## RCJMB04_1i19, Thymopoietin, Gallus gallus [Q5ZMN6]

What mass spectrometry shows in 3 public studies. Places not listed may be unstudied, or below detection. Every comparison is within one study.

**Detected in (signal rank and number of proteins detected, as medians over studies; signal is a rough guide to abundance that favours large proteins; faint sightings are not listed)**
• chondrogenic micromass culture; #620 of 5900 (1 study)

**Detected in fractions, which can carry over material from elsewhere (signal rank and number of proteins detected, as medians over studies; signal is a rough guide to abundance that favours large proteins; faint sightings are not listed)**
• cultured cells, chromosome scaffold; #10 of 300 (1 study)

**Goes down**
• chondrogenic micromass cultures from chicken embryonic limb bud chondroprogenitor cells; day 15 vs day 1 of chondrogenic culture: 2.4x (n=3)
• chondrogenic micromass cultures from chicken embryonic limb bud chondroprogenitor cells; day 6 vs day 1 of chondrogenic culture: 4.6x (n=3)

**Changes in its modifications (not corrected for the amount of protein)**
• S59 phosphorylation (Q5ZMN6): chicken embryos (blastoderm); cold storage at 16 °C for 1 day vs fresh: 1.4x lower (n=3)
• S59 phosphorylation (Q5ZMN6): chicken embryos (blastoderm); diapause (cold storage at 16 °C for about a week) vs fresh: 1.4x lower (n=3)
• S59+S60 phosphorylation (Q5ZMN6): chicken embryos (blastoderm); cold storage at 16 °C for 1 day vs fresh: 1.4x lower (n=3)
• S59+S60 phosphorylation (Q5ZMN6): chicken embryos (blastoderm); diapause (cold storage at 16 °C for about a week) vs fresh: 1.4x lower (n=3)
• S59+S60 phosphorylation (Q5ZMN6): chicken embryos (blastoderm); 4 h incubation at 37.8 °C vs diapause: 1.4x higher (n=3)